Protocadherin alpha C2 (Pcdhac2) in Mus musculus [Q91Y09]

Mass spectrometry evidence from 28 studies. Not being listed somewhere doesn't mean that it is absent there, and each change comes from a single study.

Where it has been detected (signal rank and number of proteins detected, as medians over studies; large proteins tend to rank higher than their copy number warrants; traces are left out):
  cerebrospinal fluid  rank 950 of 1900 (1 study)
  hippocampal neurons  rank 3100 of 8000 (1 study)
  cultured hippocampal neurons  rank 2400 of 4400 (1 study)
  primary neurons  rank 3700 of 9200 (1 study)
  cerebral cortex  rank 3500 of 6800 (4 studies, 2800 to 5000)
  cortical neurons  rank 3800 of 7300 (2 studies)
  thalamus  rank 4200 of 8800 (1 study)
  striatum  rank 3400 of 5600 (2 studies, 2500 to 4300)
  prefrontal cortex  rank 3700 of 6300 (2 studies, 3200 to 4200)
  hippocampus  rank 3900 of 6500 (7 studies, 1700 to 4400)
  brain  rank 4000 of 6700 (5 studies, 3800 to 4800)
  lung  rank 4900 of 9700 (1 study)
  hypothalamus  rank 4000 of 6600 (2 studies, 3600 to 4500)
  cortex  rank 4200 of 6700 (1 study)

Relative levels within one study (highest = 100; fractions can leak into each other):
  brain 100, liver 23, kidney 20

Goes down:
  4 weeks vs 1 week of age, in brain of C57BL/6J mice: 1.8× (n=9)

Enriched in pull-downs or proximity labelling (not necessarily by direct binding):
  anti-IgLON5 antibody-induced IgLON5 cluster proximity labeling vs control IgG labeling, in primary hippocampal neurons from wild-type neonatal mice cultured to DIV12, biotinylated by antibody-guided proximity labeling: 7.3× (n=4)

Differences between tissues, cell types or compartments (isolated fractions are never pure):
  kidney vs brain, in Mus musculus: 5.1× lower (n=2)
  liver vs brain, in Mus musculus: 4.4× lower (n=2)